Mus musculus Nutf2 Nuclear transport factor 2 (entries 1 to 194 of 388)

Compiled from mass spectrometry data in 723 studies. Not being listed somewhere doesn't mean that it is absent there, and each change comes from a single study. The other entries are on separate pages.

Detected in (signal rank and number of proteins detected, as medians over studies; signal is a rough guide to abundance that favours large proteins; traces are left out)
pluripotent stem cells: rank 180 of 7000 (1 study)
3T3-L1 adipocytes: rank 200 of 3000 (1 study)
oocytes and preimplantation embryos: rank 200 of 2600 (1 study)
retinal progenitor cells: rank 270 of 4700 (1 study)
pancreatic epithelial cells: rank 300 of 5400 (1 study)
spermatocytes: rank 380 of 7000 (1 study)
GT1-7 cells: rank 290 of 3700 (1 study)
embryonic cerebral cortex: rank 440 of 6200 (2 studies, 390 to 480)
BMA3.1A7 cells: rank 440 of 5500 (1 study)
spinal cord stem cell cultures: rank 520 of 7700 (1 study)
urine: rank 150 of 610 (5 studies, 74 to 410)
small cell lung cancer cells: rank 460 of 5700 (1 study)
microglia: rank 460 of 5600 (10 studies, middle half 350 to 670)
somites: rank 560 of 7500 (1 study)
2-cell embryo: rank 280 of 1800 (2 studies, 270 to 290)
pancreatic cancer cells: rank 560 of 7100 (1 study)
neocortex: rank 480 of 5100 (1 study)
round spermatids: rank 530 of 6100 (2 studies, 490 to 570)
MII oocytes: rank 410 of 3800 (4 studies, 150 to 1200)
quadriceps muscle: rank 380 of 3100 (3 studies, 240 to 1100)
anterior presomitic mesoderm: rank 590 of 7500 (1 study)
forearm bone: rank 550 of 6400 (1 study)
CGR8 cells: rank 550 of 6000 (1 study)
soleus muscle: rank 430 of 3500 (6 studies, 340 to 1500)
BV-2 cells: rank 560 of 6000 (5 studies, 360 to 1700)
CD4+ T cells: rank 600 of 6600 (8 studies, middle half 450 to 1300)
gastrocnemius muscle: rank 390 of 2700 (7 studies, 270 to 1200)
renal proximal tubule cells: rank 340 of 2000 (1 study)
1-cell embryo: rank 340 of 2000 (2 studies, 320 to 360)
head: rank 580 of 5800 (1 study)
preMegE bone marrow progenitors: rank 500 of 4200 (1 study)
stomach: rank 690 of 8000 (2 studies, 440 to 940)
pericytes: rank 560 of 5000 (1 study)
blastocyst: rank 520 of 4200 (5 studies, 170 to 1600)
posterior presomitic mesoderm: rank 690 of 7400 (1 study)
thymus: rank 720 of 7800 (3 studies, 660 to 1800)
metaphase II oocytes: rank 330 of 1600 (1 study)
spermatogonia: rank 640 of 5900 (2 studies, 290 to 990)
Neuro-2a cells: rank 610 of 5200 (4 studies, 480 to 850)
full-grown oocytes: rank 390 of 2200 (1 study)
intestine: rank 740 of 7600 (3 studies, 630 to 1400)
hematopoietic progenitor cells: rank 710 of 6600 (1 study)
hepatoma cells: rank 820 of 8600 (1 study)
spinal cord macrophages: rank 810 of 8400 (1 study)
pelvis: rank 690 of 6100 (1 study)
neural progenitor cells: rank 600 of 4600 (2 studies, 560 to 650)
IMG microglial cells: rank 790 of 7700 (2 studies, 730 to 840)
embryonic stem cells: rank 640 of 4900 (25 studies, middle half 360 to 900)
calvarial osteoblasts: rank 630 of 4800 (1 study)
Ba/F3 cells: rank 640 of 4900 (3 studies, 420 to 700)
germinal vesicle oocytes: rank 360 of 1600 (1 study)
pancreatic islets: rank 690 of 5700 (6 studies, 350 to 5600)
rectus femoris muscle: rank 480 of 2700 (1 study)
saliva: rank 490 of 2700 (1 study)
femur: rank 740 of 6200 (1 study)
skeletal muscle: rank 520 of 3000 (14 studies, middle half 440 to 690)
peritoneal macrophages: rank 770 of 6800 (1 study)
morula: rank 460 of 2400 (4 studies, 170 to 810)
spleen T cells: rank 560 of 3300 (1 study)
left ventricle: rank 670 of 4700 (6 studies, 530 to 750)
ovary: rank 810 of 6900 (2 studies, 240 to 1400)
C2C12 myoblasts: rank 410 of 1700 (1 study)
peripheral nerve: rank 540 of 2900 (1 study)
dentate gyrus granule cell layer: rank 620 of 3700 (1 study)
bEnd.3 cells: rank 750 of 5300 (2 studies, 700 to 800)
right ventricle: rank 730 of 4800 (4 studies, 570 to 840)
cerebrospinal fluid: rank 460 of 1900 (4 studies, 360 to 720)
heart infarct border zone: rank 570 of 2900 (1 study)
preCFU-E bone marrow progenitors: rank 710 of 4400 (1 study)
sciatic nerve: rank 790 of 5500 (6 studies, 410 to 1300)
C2C12 myotubes: rank 650 of 3700 (4 studies, 290 to 2900)
Hoxb8 progenitor cells: rank 740 of 4800 (1 study)
embryo: rank 790 of 5400 (2 studies, 710 to 860)
E0771 cells: rank 840 of 6000 (1 study)
cortical cultures (Mus musculus with Human alphaherpesvirus 1): rank 700 of 4100 (1 study)
immortalized bone marrow-derived macrophages: rank 730 of 4400 (5 studies, 330 to 2100)
spleen: rank 910 of 6800 (10 studies, middle half 760 to 2100)
Hepa 1-6 cells: rank 970 of 7800 (1 study)
iKras PDAC cells: rank 790 of 5100 (1 study)
calvaria: rank 750 of 4600 (1 study)
Paneth cells: rank 760 of 4600 (1 study)
T cells: rank 890 of 6100 (3 studies, 820 to 1100)
astrocytes: rank 940 of 6800 (2 studies, 580 to 1300)
AML12 cells: rank 730 of 4100 (3 studies, 500 to 1400)
CD8+ T cells: rank 920 of 6500 (15 studies, middle half 870 to 1400)
testis: rank 940 of 6600 (6 studies, 390 to 1600)
MEF cells: rank 830 of 5100 (1 study)
mIMCD-3 cells: rank 840 of 5100 (2 studies, 280 to 1400)
hippocampal CA pyramidal cell layer: rank 720 of 3800 (1 study)
4-cell embryo: rank 490 of 1700 (4 studies, 310 to 710)
cardiac outflow tract: rank 940 of 6200 (1 study)
neural stem cells: rank 710 of 3600 (4 studies, 360 to 1400)
late 1-cell embryo: rank 870 of 5200 (2 studies, 550 to 1200)
cortical cultures: rank 780 of 4200 (1 study)
bone marrow pro/pre-B cells: rank 780 of 4200 (1 study)
C2C12 cells: rank 940 of 6100 (2 studies, 620 to 1300)
subcutaneous white adipose tissue: rank 1000 of 6900 (2 studies, 820 to 1200)
Paneth cells (Mus musculus with Salmonella enterica): rank 830 of 4600 (1 study)
heart left ventricle: rank 580 of 2200 (6 studies, 280 to 1400)
activated splenocytes: rank 880 of 5000 (1 study)
NCU10K cells: rank 740 of 3600 (1 study)
dorsal root ganglion: rank 1100 of 7900 (3 studies, 1100 to 2800)
Hoxb8-derived macrophages: rank 890 of 5100 (2 studies, 740 to 1000)
hematopoietic stem cells: rank 890 of 5100 (2 studies, 800 to 980)
cardiomyocytes: rank 940 of 5500 (3 studies, 660 to 2500)
gastruloids: rank 900 of 5000 (1 study)
LSK hematopoietic stem and progenitor cells: rank 490 of 1500 (1 study)
striatum: rank 970 of 5700 (5 studies, 850 to 1600)
RAW264.7 cells: rank 940 of 5300 (3 studies, 780 to 1100)
macrophages: rank 960 of 5500 (2 studies, 900 to 1000)
late 2-cell embryo: rank 940 of 5200 (2 studies, 630 to 1300)
jejunum: rank 970 of 5400 (3 studies, 840 to 1700)
cortico-hippocampal neurons: rank 810 of 3800 (1 study)
8-cell embryo: rank 570 of 1900 (4 studies, 290 to 820)
blood progenitor cells: rank 1200 of 8300 (1 study)
right atrium: rank 990 of 5500 (1 study)
marginal zone B cells: rank 950 of 4900 (1 study)
frontal cortex: rank 850 of 4000 (2 studies, 710 to 990)
splenic marginal zone B cells: rank 950 of 4900 (1 study)
sperm: rank 890 of 4200 (3 studies, 640 to 1200)
MPC3 cells: rank 690 of 2500 (1 study)
cortical neurons: rank 960 of 4900 (9 studies, middle half 820 to 1200)
hippocampal graft (Homo sapiens with Mus musculus): rank 1200 of 7600 (1 study)
hypothalamus: rank 870 of 3900 (9 studies, middle half 720 to 890)
neuroblastoma tumor: rank 1300 of 8200 (2 studies, 920 to 1600)
tibialis anterior muscle: rank 610 of 1900 (4 studies, 450 to 1300)
prostate: rank 770 of 3100 (2 studies, 660 to 890)
heart: rank 820 of 3400 (31 studies, middle half 510 to 1100)
reprogrammed hepatocytes: rank 870 of 3800 (1 study)
natural killer cells: rank 960 of 4600 (2 studies, 540 to 1400)
neural retina: rank 1100 of 6200 (2 studies, 730 to 1500)
left atrium: rank 1100 of 5500 (1 study)
aorta: rank 750 of 2800 (6 studies, 480 to 1200)
spinal cord: rank 830 of 3400 (4 studies, 520 to 1600)
AML cells: rank 1100 of 5600 (1 study)
cortex: rank 940 of 4200 (3 studies, 360 to 1100)
paw skin: rank 1200 of 6900 (2 studies, 1200 to 1300)
pre-B cells: rank 810 of 3000 (2 studies, 280 to 1300)
seminal vesicle: rank 350 of 560 (1 study)
LM3 cells: rank 1100 of 5800 (1 study)
triceps brachii muscle: rank 660 of 2000 (1 study)
cerebellum: rank 1000 of 4800 (8 studies, middle half 870 to 1100)
embryonic fibroblasts: rank 1000 of 4700 (23 studies, middle half 620 to 1700)
naive CD4+ T cells: rank 840 of 3100 (1 study)
pancreas: rank 1300 of 7400 (2 studies, 1000 to 1600)
lung: rank 1100 of 5400 (18 studies, middle half 750 to 1300)
bone marrow: rank 800 of 2600 (3 studies, 450 to 1500)
epididymal white adipose tissue: rank 1200 of 5500 (4 studies, 800 to 1700)
olfactory bulb: rank 1100 of 5200 (2 studies, 1100 to 1200)
forepaw: rank 930 of 3500 (1 study)
J774A.1 cells: rank 1200 of 5900 (1 study)
leukemia stem cells: rank 1200 of 6100 (2 studies, 1200 to 1300)
brain endothelial cells: rank 1100 of 4300 (5 studies, 710 to 1600)
preosteoclasts: rank 1200 of 5600 (1 study)
small intestine: rank 1300 of 6900 (1 study)
lens: rank 900 of 3100 (2 studies, 810 to 980)
bone marrow-derived macrophages (Mus musculus with Mycobacterium avium): rank 750 of 2100 (1 study)
fetal liver HSPCs: rank 1000 of 3800 (1 study)
oocytes: rank 990 of 3600 (4 studies, 280 to 2000)
Hoxb8-derived neutrophils: rank 1000 of 3900 (1 study)
mast cells: rank 1400 of 6600 (1 study)
activated B cells: rank 1500 of 7800 (2 studies, 1100 to 1900)
corpus callosum: rank 1200 of 5100 (2 studies, 620 to 1800)
primary myoblasts: rank 1200 of 5000 (2 studies, 600 to 1800)
lens fiber cells: rank 810 of 2300 (1 study)
cerebral cortex: rank 1200 of 5000 (13 studies, middle half 960 to 1700)
RIL-175 cells: rank 740 of 1900 (1 study)
Pfa1 cells: rank 1100 of 4100 (1 study)
NIH-3T3 cells: rank 1200 of 4600 (8 studies, middle half 800 to 1600)
mammary tumor cells: rank 910 of 2800 (2 studies, 480 to 1300)
alveolar macrophages: rank 1100 of 4000 (1 study)
γδT17 cells: rank 1400 of 6100 (1 study)
gonadal white adipocytes: rank 1500 of 7600 (1 study)
submandibular gland: rank 1100 of 3900 (1 study)
cortical thymic epithelial cells: rank 970 of 2900 (1 study)
hippocampus: rank 1200 of 4200 (39 studies, middle half 950 to 1600)
B16-F10 cells: rank 1500 of 7400 (1 study)
hippocampal neurons: rank 1600 of 7300 (2 studies, 580 to 2500)
sublingual gland: rank 1100 of 3900 (1 study)
splenic red pulp macrophages: rank 1500 of 6400 (1 study)
MutuDC cells: rank 1500 of 6400 (1 study)
ML-1 cells: rank 1600 of 7000 (1 study)
subcutaneous adipose tissue: rank 1500 of 6200 (2 studies, 960 to 2000)
brain: rank 1300 of 5100 (39 studies, middle half 810 to 1700)
granulosa cells: rank 1100 of 3200 (1 study)
muscle stem cells: rank 1500 of 5900 (2 studies, 730 to 2200)
intestinal organoids: rank 1300 of 4600 (3 studies, 1000 to 1400)
blood basophils: rank 1200 of 3700 (1 study)
cytotoxic T cells: rank 1600 of 6600 (5 studies, 950 to 1700)
retina: rank 1300 of 4400 (13 studies, middle half 780 to 1800)
blood plasma: rank 730 of 1400 (3 studies, 650 to 820)
synovial fluid cells: rank 1100 of 3100 (1 study)
peritoneal mast cells: rank 1300 of 4700 (1 study)
colon: rank 1100 of 3300 (10 studies, middle half 890 to 1400)